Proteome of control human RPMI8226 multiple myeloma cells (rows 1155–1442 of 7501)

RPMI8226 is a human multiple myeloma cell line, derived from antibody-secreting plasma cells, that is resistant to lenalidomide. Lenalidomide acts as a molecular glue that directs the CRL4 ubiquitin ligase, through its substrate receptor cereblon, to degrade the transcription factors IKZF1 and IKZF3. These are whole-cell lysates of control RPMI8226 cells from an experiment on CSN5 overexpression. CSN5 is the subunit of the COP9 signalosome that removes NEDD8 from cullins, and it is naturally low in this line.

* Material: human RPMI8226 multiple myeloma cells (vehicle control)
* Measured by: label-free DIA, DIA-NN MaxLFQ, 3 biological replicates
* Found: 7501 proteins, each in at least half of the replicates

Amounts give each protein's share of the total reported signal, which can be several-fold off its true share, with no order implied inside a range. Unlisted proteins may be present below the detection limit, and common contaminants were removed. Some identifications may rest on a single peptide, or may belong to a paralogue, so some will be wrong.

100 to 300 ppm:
* ACAD9 (Complex I assembly factor ACAD9, mitochondrial)
* ADH5 (Alcohol dehydrogenase class-3)
* ADSL (Adenylosuccinate lyase)
* AKAP1 (A-kinase anchor protein 1, mitochondrial)
* AKR7A2 (Aflatoxin B1 aldehyde reductase member 2)
* ALDH16A1 (Aldehyde dehydrogenase family 16 member A1)
* ANXA4 (Annexin A4)
* ANXA6 (Annexin A6)
* AP1B1 (AP-1 complex subunit beta-1)
* AP1M1 (AP-1 complex subunit mu-1)
* AP2M1 (AP-2 complex subunit mu)
* ARPC1B (Actin-related protein 2/3 complex subunit 1B)
* ATP6V0C (V-type proton ATPase 16 kDa proteolipid subunit c)
* ATXN10 (Ataxin-10)
* BAX (Apoptosis regulator BAX)
* BDH1 (D-beta-hydroxybutyrate dehydrogenase, mitochondrial)
* BPNT1 (3'(2'),5'-bisphosphate nucleotidase 1)
* BRIX1 (Ribosome biogenesis protein BRX1 homolog)
* BZW2 (eIF5-mimic protein 1)
* CAPN1 (Calpain-1 catalytic subunit)
* CAPZA2 (F-actin-capping protein subunit alpha-2)
* CASP8 (Caspase-8)
* CAT (Catalase)
* CCAR2 (Cell cycle and apoptosis regulator protein 2)
* CCDC47 (PAT complex subunit CCDC47)
* CD63 (CD63 antigen)
* CLCC1 (Chloride channel CLIC-like protein 1)
* CLINT1 (Clathrin interactor 1)
* CNIH4 (Protein cornichon homolog 4)
* COPS4 (COP9 signalosome complex subunit 4)
* CPSF1 (Cleavage and polyadenylation specificity factor subunit 1)
* CPSF3 (Cleavage and polyadenylation specificity factor subunit 3)
* CSTF2 (Cleavage stimulation factor subunit 2)
* CYCS (Cytochrome c)
* DDI2 (Protein DDI1 homolog 2)
* DDX19B (ATP-dependent RNA helicase DDX19B)
* DDX46 (Probable ATP-dependent RNA helicase DDX46)
* DERL1 (Derlin-1)
* DNAJC3 (DnaJ homolog subfamily C member 3)
* DNAJC9 (DnaJ homolog subfamily C member 9)
* DNM1L (Dynamin-1-like protein)
* ECHS1 (Enoyl-CoA hydratase, mitochondrial)
* EDC4 (Enhancer of mRNA-decapping protein 4)
* EDEM3 (ER degradation-enhancing alpha-mannosidase-like protein 3)
* EIF4A2 (Eukaryotic initiation factor 4A-II)
* FDFT1 (Squalene synthase)
* GAMT (Guanidinoacetate N-methyltransferase)
* GCSH (Glycine cleavage system H protein, mitochondrial)
* GDI1 (Rab GDP dissociation inhibitor alpha)
* GFUS (GDP-L-fucose synthase)
* GRB2 (Growth factor receptor-bound protein 2)
* GRWD1 (Glutamate-rich WD repeat-containing protein 1)
* GSS (Glutathione synthetase)
* GSTK1 (Glutathione S-transferase kappa 1)
* GTPBP4 (GTP-binding protein 4)
* HDAC2 (Histone deacetylase 2)
* HDLBP (Vigilin)
* HSPA14 (Heat shock 70 kDa protein 14)
* IDE (Insulin-degrading enzyme)
* IDH3B (Isocitrate dehydrogenase [NAD] subunit beta, mitochondrial)
* IGF2BP3 (Insulin-like growth factor 2 mRNA-binding protein 3)
* JAGN1 (Protein jagunal homolog 1)
* KEL (Kell blood group glycoprotein)
* LETM1 (Mitochondrial proton/calcium exchanger protein)
* MDN1 (Midasin)
* METTL9 (Protein-L-histidine N-pros-methyltransferase)
* MPZL1 (Myelin protein zero-like protein 1)
* MRPL37 (Large ribosomal subunit protein mL37)
* MRPL4 (Large ribosomal subunit protein uL4m)
* MRPS28 (Small ribosomal subunit protein bS1m)
* MSH6 (DNA mismatch repair protein Msh6)
* MVD (Diphosphomevalonate decarboxylase)
* MVP (Major vault protein)
* MYCBP (c-Myc-binding protein)
* NCLN (BOS complex subunit NCLN)
* NDUFA2 (NADH dehydrogenase [ubiquinone] 1 alpha subcomplex subunit 2)
* NDUFB1 (NADH dehydrogenase [ubiquinone] 1 beta subcomplex subunit 1)
* NDUFB8 (NADH dehydrogenase [ubiquinone] 1 beta subcomplex subunit 8, mitochondrial)
* NDUFS8 (NADH dehydrogenase [ubiquinone] iron-sulfur protein 8, mitochondrial)
* NHERF1 (Na(+)/H(+) exchange regulatory cofactor NHE-RF1)
* NIPSNAP2 (Protein NipSnap homolog 2)
* NIT1 (Deaminated glutathione amidase)
* NLRP2 (NACHT, LRR and PYD domains-containing protein 2)
* NTPCR (Cancer-related nucleoside-triphosphatase)
* NUBP2 (Cytosolic Fe-S cluster assembly factor NUBP2)
* NUP107 (Nuclear pore complex protein Nup107)
* NUP153 (Nuclear pore complex protein Nup153)
* OCIAD1 (OCIA domain-containing protein 1)
* OXSR1 (Serine/threonine-protein kinase OSR1)
* PAFAH1B3 (Platelet-activating factor acetylhydrolase IB subunit alpha1)
* PCMT1 (Protein-L-isoaspartate(D-aspartate) O-methyltransferase)
* PGM1 (Phosphoglucomutase-1)
* PGP (Glycerol-3-phosphate phosphatase)
* PHGDH (D-3-phosphoglycerate dehydrogenase)
* PIN1 (Peptidyl-prolyl cis-trans isomerase NIMA-interacting 1)
* PIN4 (Peptidyl-prolyl cis-trans isomerase NIMA-interacting 4)
* PLOD3 (Multifunctional procollagen lysine hydroxylase and glycosyltransferase LH3)
* PNN (Pinin)
* POLR1B (DNA-directed RNA polymerase I subunit RPA2)
* POLR2E (DNA-directed RNA polymerases I, II, and III subunit RPABC1)
* POLR2H (DNA-directed RNA polymerases I, II, and III subunit RPABC3)
* PPIL1 (Peptidyl-prolyl cis-trans isomerase-like 1)
* PPP1R2 (Protein phosphatase inhibitor 2)
* PRPF3 (U4/U6 small nuclear ribonucleoprotein Prp3)
* PRPF31 (U4/U6 small nuclear ribonucleoprotein Prp31)
* PSMD12 (26S proteasome non-ATPase regulatory subunit 12)
* PSMF1 (Proteasome inhibitor PI31 subunit)
* PSMG2 (Proteasome assembly chaperone 2)
* PTGES2 (Prostaglandin E synthase 2)
* PYCARD (Apoptosis-associated speck-like protein containing a CARD)
* QKI (KH domain-containing RNA-binding protein QKI)
* RAB21 (Ras-related protein Rab-21)
* RANBP3 (Ran-binding protein 3)
* RANGAP1 (Ran GTPase-activating protein 1)
* RASAL1 (RasGAP-activating-like protein 1)
* RBPJ (Recombining binding protein suppressor of hairless)
* RCSD1 (CapZ-interacting protein)
* RFC4 (Replication factor C subunit 4)
* RNF126 (E3 ubiquitin-protein ligase RNF126)
* RPRD1B (Regulation of nuclear pre-mRNA domain-containing protein 1B)
* RPS6KA3 (Ribosomal protein S6 kinase alpha-3)
* SACM1L (Phosphatidylinositol-3-phosphatase SAC1)
* SAMM50 (Sorting and assembly machinery component 50 homolog)
* SAR1B (Small COPII coat GTPase SAR1B)
* SBDS (Ribosome maturation protein SBDS)
* SCP2 (Sterol carrier protein 2)
* SCYL1 (N-terminal kinase-like protein)
* SDHB (Succinate dehydrogenase [ubiquinone] iron-sulfur subunit, mitochondrial)
* SEC24C (Protein transport protein Sec24C)
* SEC31A (Protein transport protein Sec31A)
* SEC63 (Translocation protein SEC63 homolog)
* SKIC8 (Superkiller complex protein 8)
* SLC35A4 (SLC35A4 upstream open reading frame protein)
* SLC7A5 (Large neutral amino acids transporter small subunit 1)
* SMAP2 (Stromal membrane-associated protein 2)
* SMC1A (Structural maintenance of chromosomes protein 1A)
* SMS (Spermine synthase)
* SNX1 (Sorting nexin-1)
* SNX3 (Sorting nexin-3)
* SNX9 (Sorting nexin-9)
* SOD2 (Superoxide dismutase [Mn], mitochondrial)
* SRP54 (Signal recognition particle subunit SRP54)
* SRRT (Serrate RNA effector molecule homolog)
* STOML2 (Stomatin-like protein 2, mitochondrial)
* SUGT1 (Protein SGT1 homolog)
* SUMF2 (Inactive C-alpha-formylglycine-generating enzyme 2)
* TBCB (Tubulin-folding cofactor B)
* TCEA1 (Transcription elongation factor A protein 1)
* TCERG1 (Transcription elongation regulator 1)
* THOC3 (THO complex subunit 3)
* THUMPD1 (THUMP domain-containing protein 1)
* TIAL1 (Nucleolysin TIAR)
* TIMM8A (Mitochondrial import inner membrane translocase subunit Tim8 A)
* TMED2 (Transmembrane emp24 domain-containing protein 2)
* TMOD3 (Tropomodulin-3)
* TOMM70 (Mitochondrial import receptor subunit TOM70)
* TOR1AIP1 (Torsin-1A-interacting protein 1)
* TPP1 (Tripeptidyl-peptidase 1)
* TRIM25 (E3 ubiquitin/ISG15 ligase TRIM25)
* TRIP6 (Thyroid receptor-interacting protein 6)
* TRMT10C (tRNA methyltransferase 10 homolog C)
* TRMT112 (Multifunctional methyltransferase subunit TRM112-like protein)
* TSFM (Elongation factor Ts, mitochondrial)
* UBA2 (SUMO-activating enzyme subunit 2)
* UBA3 (NEDD8-activating enzyme E1 catalytic subunit)
* UBAP2L (Ubiquitin-associated protein 2-like)
* UMPS (Uridine 5'-monophosphate synthase)
* USO1 (General vesicular transport factor p115)
* USP47 (Ubiquitin carboxyl-terminal hydrolase 47)
* VMA21 (Vacuolar ATPase assembly integral membrane protein VMA21)
* VPS4A (Vacuolar protein sorting-associated protein 4A)
* WAS (Actin nucleation-promoting factor WAS)
* XRCC1 (DNA repair protein XRCC1)
* XRN2 (5'-3' exoribonuclease 2)

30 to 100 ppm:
* AARSD1 (Alanyl-tRNA editing protein Aarsd1)
* AASDHPPT (L-aminoadipate-semialdehyde dehydrogenase-phosphopantetheinyl transferase)
* ACIN1 (Apoptotic chromatin condensation inducer in the nucleus)
* ACTG2 (Actin, gamma-enteric smooth muscle)
* ALG5 (Dolichyl-phosphate beta-glucosyltransferase)
* AP2A1 (AP-2 complex subunit alpha-1)
* AP2A2 (AP-2 complex subunit alpha-2)
* AP3B1 (AP-3 complex subunit beta-1)
* ARL2BP (ADP-ribosylation factor-like protein 2-binding protein)
* ATP6V1B2 (V-type proton ATPase subunit B, brain isoform)
* BAZ1B (Tyrosine-protein kinase BAZ1B)
* CCS (Copper chaperone for superoxide dismutase)
* CDC5L (Cell division cycle 5-like protein)
* CHCHD3 (MICOS complex subunit MIC19)
* CIAPIN1 (Anamorsin)
* COA3 (Cytochrome c oxidase assembly factor 3 homolog, mitochondrial)
* COMMD7 (COMM domain-containing protein 7)
* COMT (Catechol O-methyltransferase)
* COPS2 (COP9 signalosome complex subunit 2)
* COX17 (Cytochrome c oxidase copper chaperone)
* CSNK2A2 (Casein kinase II subunit alpha')
* CYFIP2 (Cytoplasmic FMR1-interacting protein 2)
* DCPS (m7GpppX diphosphatase)
* DCXR (L-xylulose reductase)
* DDRGK1 (DDRGK domain-containing protein 1)
* DHFR (Dihydrofolate reductase)
* DIABLO (Diablo IAP-binding mitochondrial protein)
* DIMT1 (Dimethyladenosine transferase)
* DNAJA1 (DnaJ homolog subfamily A member 1)
* DNASE2 (Deoxyribonuclease-2-alpha)
* DNM2 (Dynamin-2)
* DTYMK (Thymidylate kinase)
* EFHD2 (EF-hand domain-containing protein D2)
* EIF4B (Eukaryotic translation initiation factor 4B)
* EIF5 (Eukaryotic translation initiation factor 5)
* ELOC (Elongin-C)
* EMG1 (Ribosomal RNA small subunit methyltransferase NEP1)
* EML4 (Echinoderm microtubule-associated protein-like 4)
* FABP6 (Gastrotropin)
* FAHD1 (Oxaloacetate tautomerase FAHD1, mitochondrial)
* FAM98B (Protein FAM98B)
* FIP1L1 (Pre-mRNA 3'-end-processing factor FIP1)
* GGH (Gamma-glutamyl hydrolase)
* GLRX5 (Glutaredoxin-related protein 5, mitochondrial)
* GMFB (Glia maturation factor beta)
* GOT1 (Aspartate aminotransferase, cytoplasmic)
* GSDMD (Gasdermin-D)
* HIBCH (3-hydroxyisobutyryl-CoA hydrolase, mitochondrial)
* IDH3G (Isocitrate dehydrogenase [NAD] subunit gamma, mitochondrial)
* IPO4 (Importin-4)
* LYAR (Cell growth-regulating nucleolar protein)
* MAP2K1 (Dual specificity mitogen-activated protein kinase kinase 1)
* MCCC2 (Methylcrotonoyl-CoA carboxylase beta chain, mitochondrial)
* MIEN1 (Migration and invasion enhancer 1)
* MRPL1 (Large ribosomal subunit protein uL1m)
* MRPL19 (Large ribosomal subunit protein bL19m)
* MRPL21 (Large ribosomal subunit protein bL21m)
* MRPL45 (Large ribosomal subunit protein mL45)
* MRPS10 (Small ribosomal subunit protein uS10m)
* MT-ND1 (NADH-ubiquinone oxidoreductase chain 1)
* MYBBP1A (Myb-binding protein 1A)
* NDUFAF3 (NADH dehydrogenase [ubiquinone] 1 alpha subcomplex assembly factor 3)
* NDUFB11 (NADH dehydrogenase [ubiquinone] 1 beta subcomplex subunit 11, mitochondrial)
* NIP7 (60S ribosome subunit biogenesis protein NIP7 homolog)
* PBRM1 (Protein polybromo-1)
* PGM2 (Phosphopentomutase)
* PHF6 (PHD finger protein 6)
* PMVK (Phosphomevalonate kinase)
* PPP1R7 (Protein phosphatase 1 regulatory subunit 7)
* PRPF40A (Pre-mRNA-processing factor 40 homolog A)
* PSMD10 (26S proteasome non-ATPase regulatory subunit 10)
* PSMD8 (26S proteasome non-ATPase regulatory subunit 8)
* PSMD9 (26S proteasome non-ATPase regulatory subunit 9)
* PTPN11 (Tyrosine-protein phosphatase non-receptor type 11)
* QTRT1 (Queuine tRNA-ribosyltransferase catalytic subunit 1)
* RASAL3 (RAS protein activator like-3)
* RCN2 (Reticulocalbin-2)
* RECQL (ATP-dependent DNA helicase Q1)
* RFC2 (Replication factor C subunit 2)
* RPP30 (Ribonuclease P protein subunit p30)
* SAE1 (SUMO-activating enzyme subunit 1)
* SDHA (Succinate dehydrogenase [ubiquinone] flavoprotein subunit, mitochondrial)
* SEL1L (Protein sel-1 homolog 1)
* SELENOH (Selenoprotein H)
* SELPLG (P-selectin glycoprotein ligand 1)
* SEPTIN1 (Septin-1)
* SF3B5 (Splicing factor 3B subunit 5)
* SLC25A12 (Electrogenic aspartate/glutamate antiporter SLC25A12, mitochondrial)
* SLC29A1 (Equilibrative nucleoside transporter 1)
* SMAD2 (Mothers against decapentaplegic homolog 2)
* SMC4 (Structural maintenance of chromosomes protein 4)
* SNX6 (Sorting nexin-6)
* SPTBN2 (Spectrin beta chain, non-erythrocytic 2)
* SQOR (Sulfide:quinone oxidoreductase, mitochondrial)
* SRI (Sorcin)
* SRP68 (Signal recognition particle subunit SRP68)
* SRP72 (Signal recognition particle subunit SRP72)
* SRSF11 (Serine/arginine-rich splicing factor 11)
* TAF15 (TATA-binding protein-associated factor 2N)
* TAP1 (Antigen peptide transporter 1)
* TECPR1 (Tectonin beta-propeller repeat-containing protein 1)
* TMX3 (Protein disulfide-isomerase TMX3)
* TXNDC12 (Thioredoxin domain-containing protein 12)
* U2SURP (U2 snRNP-associated SURP motif-containing protein)
* UBLCP1 (Ubiquitin-like domain-containing CTD phosphatase 1)
* UPF1 (Regulator of nonsense transcripts 1)
* UQCRQ (Cytochrome b-c1 complex subunit 8)
* USP9X (Ubiquitin carboxyl-terminal hydrolase 9X)
* VAV1 (Proto-oncogene vav)
* VPS29 (Vacuolar protein sorting-associated protein 29)
* VRK1 (Serine/threonine-protein kinase VRK1)
* WDR77 (Methylosome protein WDR77)
* YBX3 (Y-box-binding protein 3)
* ZNF622 (Cytoplasmic 60S subunit biogenesis factor ZNF622)